**Dlgap2 (Disks large-associated protein 2), Mus musculus**

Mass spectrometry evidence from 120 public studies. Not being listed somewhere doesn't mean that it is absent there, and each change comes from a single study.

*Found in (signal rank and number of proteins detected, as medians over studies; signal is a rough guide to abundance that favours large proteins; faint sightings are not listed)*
prefrontal cortex; rank 1100 of 5600 (4 studies, 1000 to 1800)
cerebral cortex; rank 1500 of 5000 (13 studies, middle half 610 to 1700)
frontal cortex; rank 1600 of 5400 (2 studies, 1500 to 1700)
brain; rank 1700 of 5600 (34 studies, middle half 1400 to 2100)
striatum; rank 1900 of 5700 (7 studies, 580 to 3100)
cortex; rank 1600 of 4200 (1 study)
hippocampus; rank 1800 of 4500 (31 studies, middle half 1300 to 2000)
small intestine; rank 2400 of 6900 (1 study)
olfactory bulb; rank 2200 of 5200 (2 studies, 2000 to 2500)
nucleus accumbens; rank 2000 of 3600 (2 studies, 1300 to 2800)
retina; rank 3100 of 7700 (1 study)
dentate gyrus; rank 2200 of 3800 (2 studies, 1900 to 2500)
hypothalamus; rank 3600 of 7100 (3 studies, 3100 to 4500)
kidney; rank 4500 of 11000 (1 study)
hippocampal neurons; rank 4600 of 8000 (1 study)
primary neurons; rank 5600 of 9200 (1 study)
thalamus; rank 5600 of 8800 (1 study)
cortical neurons; rank 5600 of 8600 (1 study)

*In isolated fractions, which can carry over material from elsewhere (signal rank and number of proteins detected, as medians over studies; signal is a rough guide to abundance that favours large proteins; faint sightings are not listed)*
cerebral cortex, synaptoneurosomes; rank 380 of 8600 (1 study)
prefrontal cortex, synaptic membranes; rank 270 of 3100 (1 study)
striatum synaptosomes, synaptosomes; rank 310 of 2500 (1 study)
hippocampus, synaptic membranes; rank 380 of 2900 (1 study)
brain, membranes; rank 580 of 4300 (2 studies, 470 to 700)
forebrain, integral membranes; rank 440 of 1900 (1 study)
hippocampus, synaptosomes; rank 740 of 5000 (3 studies, 640 to 1500)
cerebral cortex, synaptosomes; rank 1000 of 6400 (2 studies, 630 to 1400)
striatum, synaptic membranes; rank 670 of 2700 (2 studies, 650 to 680)
brain, synaptoneurosomes; rank 900 of 4300 (1 study)
hippocampus, FACS-sorted mossy fiber synaptosomes; rank 710 of 2400 (1 study)
synaptosomes; rank 800 of 3000 (1 study)
brain, synaptic vesicles; rank 910 of 3100 (1 study)
striatum, synaptosomes; rank 1600 of 7800 (1 study)
cerebral cortex, cytosol; rank 2100 of 8200 (1 study)

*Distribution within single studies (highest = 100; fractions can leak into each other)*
brain 100, liver 16, kidney 14
cerebral cortex 100, hippocampus 80, cerebellum 35
brain 100, liver 34, kidney 25
frontal cortex 100, hippocampus 72, olfactory bulb 62, striatum 37, down to tectum 19

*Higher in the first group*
4 weeks vs 1 week of age — brain of C57BL/6J mice — 4.4x (n=9)

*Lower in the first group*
Pex2 knockout vs control — cerebral cortex of 10-day-old mice — 1.5x (n=5)

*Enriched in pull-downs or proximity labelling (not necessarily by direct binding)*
PKA phospho-substrate antibody pull-down vs IgG control — anti-PKA phospho-substrate (RRXS/T) pull-downs from wild-type mouse brain — quantified only in PKA substrate IP (n=4)
PSD95 turboID vs cytosolic turboID — streptavidin pull-downs of biotinylated proteins from mouse cortical neurons — 8.3x (n=2)
Homer1 turboID vs cytosolic turboID — streptavidin pull-downs of biotinylated proteins from mouse cortical neurons — 3.9x (n=2)
PSD95 turboID vs no turboID — streptavidin pull-downs of biotinylated proteins from mouse cortical neurons — 27x (n=2)
PSD95 BioID pull-down vs luciferase BioID control — BioID streptavidin pull-downs from cultured mouse cortical neurons — 2.6x (n=3)
PSD95 intrabody-TurboID vs control TurboID, wild-type mice, 1 month — biotinylated proteins captured from hippocampal CA1 pyramidal neurons of mice — 5.3x (n=4)
PSD95 intrabody-TurboID vs control TurboID, AppNL-G-F mice, 1 month — biotinylated proteins captured from hippocampal CA1 pyramidal neurons of mice — 4x (n=4)
PSD95 intrabody-TurboID vs control TurboID, wild-type mice, 6 months — biotinylated proteins captured from hippocampal CA1 pyramidal neurons of mice — 4.8x (n=4)
PSD95 intrabody-TurboID vs control TurboID, AppNL-G-F mice, 6 months — biotinylated proteins captured from hippocampal CA1 pyramidal neurons of mice — 5.2x (n=4); this study has 4 more such comparisons
PSD95-FLAG pull-down vs no-FLAG control — anti-FLAG pull-downs from hippocampus of P150 mice — 3.7x (n=3)
PSD-targeted TurboID vs cytoplasmic TurboID — streptavidin pull-downs from somatosensory cortex of Tlx3-Cre mice (layer 5 IT neurons) — 9.8x (n=3)
PSD-targeted TurboID vs cytoplasmic TurboID — streptavidin pull-downs from somatosensory cortex of Sim1-Cre mice (layer 5 PT neurons) — 8.6x (n=3)

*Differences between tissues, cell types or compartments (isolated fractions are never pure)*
isolated brain endothelial cells vs full brain tissue — Mus musculus — quantified only in Full brain (n=4)
cerebellum vs hippocampus, males — Mus musculus synaptic membranes — 10x lower (n=4)
cerebellum vs frontal cortex — Mus musculus — 12x lower (n=8)
cranial vs spinal motor neurons, both untreated at 0 h — Mus musculus — 2.5x higher (n=2)
kidney vs brain — Mus musculus — 7.2x lower (n=2)
kidney vs brain — Mus musculus — 4.1x lower (n=2)
liver vs brain — Mus musculus — 6.1x lower (n=2)
liver vs brain — Mus musculus — 3x lower (n=2)

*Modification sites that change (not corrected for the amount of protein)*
S1012 phosphorylation (Q8BJ42): pilocarpine-induced status epilepticus vs mock treatment, both 4 h after, diazepam given to both — hippocampus of adult male C57BL/6N mice — 1.5x lower (n=4)
S248 phosphorylation (Q8BJ42): low dose SKF vs vehicle — striatum of mice — 2.3x higher (n=4)
S389 phosphorylation (Q8BJ42): high KCl (56 mM, 5 min) vs low KCl (5.6 mM, 5 min) — cultured hippocampal neurons from mouse embryos (DIV21) — 2.4x lower (n=4)
S455 phosphorylation (Q8BJ42): pilocarpine-induced status epilepticus vs mock treatment, both 4 h after, diazepam given to both — hippocampus of adult male C57BL/6N mice — 1.8x higher (n=4)
S456 phosphorylation (Q8BJ42): high KCl (56 mM, 5 min) vs low KCl (5.6 mM, 5 min) — cultured hippocampal neurons from mouse embryos (DIV21) — 1.7x higher (n=4)
S456 phosphorylation (Q8BJ42): pilocarpine-induced status epilepticus vs mock treatment, both 4 h after, diazepam given to both — hippocampus of adult male C57BL/6N mice — 1.8x higher (n=4)
S574 phosphorylation (Q8BJ42): pilocarpine-induced status epilepticus vs mock treatment, both 4 h after, diazepam given to both — hippocampus of adult male C57BL/6N mice — 1.5x lower (n=4)
S667 phosphorylation (Q8BJ42): high KCl (56 mM, 5 min) vs low KCl (5.6 mM, 5 min) — cultured hippocampal neurons from mouse embryos (DIV21) — 1.7x lower (n=4)
S737 phosphorylation (Q8BJ42): pilocarpine-induced status epilepticus vs mock treatment, both 4 h after, diazepam given to both — hippocampus of adult male C57BL/6N mice — 1.4x lower (n=4)
S737 phosphorylation (Q8BJ42): pilocarpine-induced status epilepticus vs mock treatment, both 24 h after, diazepam given to both — hippocampus of adult male C57BL/6N mice — 1.4x lower (n=4)
S74 phosphorylation (Q8BJ42): TrkC D240A;D242A knock-in vs wild type — cortex of 4-6 week-old mice — 1.3x higher (n=4)
S749 phosphorylation (Q8BJ42): pilocarpine-induced status epilepticus vs mock treatment, both 4 h after, diazepam given to both — hippocampus of adult male C57BL/6N mice — 1.4x lower (n=4)
S806 phosphorylation (Q8BJ42): pilocarpine-induced status epilepticus vs mock treatment, both 4 h after, diazepam given to both — hippocampus of adult male C57BL/6N mice — 1.5x higher (n=4)
T212 phosphorylation (Q8BJ42): high KCl (56 mM, 5 min) vs low KCl (5.6 mM, 5 min) — cultured hippocampal neurons from mouse embryos (DIV21) — 2.2x lower (n=4)
T376 phosphorylation (Q8BJ42): high KCl (56 mM, 5 min) vs low KCl (5.6 mM, 5 min) — cultured hippocampal neurons from mouse embryos (DIV21) — 1.6x lower (n=4)
T743 phosphorylation (Q8BJ42): pilocarpine-induced status epilepticus vs mock treatment, both 4 h after, diazepam given to both — hippocampus of adult male C57BL/6N mice — 1.5x lower (n=4)
T747 phosphorylation (Q8BJ42): pilocarpine-induced status epilepticus vs mock treatment, both 24 h after, diazepam given to both — hippocampus of adult male C57BL/6N mice — 1.3x lower (n=4)
T815 phosphorylation (Q8BJ42): pilocarpine-induced status epilepticus vs mock treatment, both 4 h after, diazepam given to both — hippocampus of adult male C57BL/6N mice — 1.3x higher (n=4)
Y755 phosphorylation (Q8BJ42): pilocarpine-induced status epilepticus vs mock treatment, both 4 h after, diazepam given to both — hippocampus of adult male C57BL/6N mice — 1.4x higher (n=4)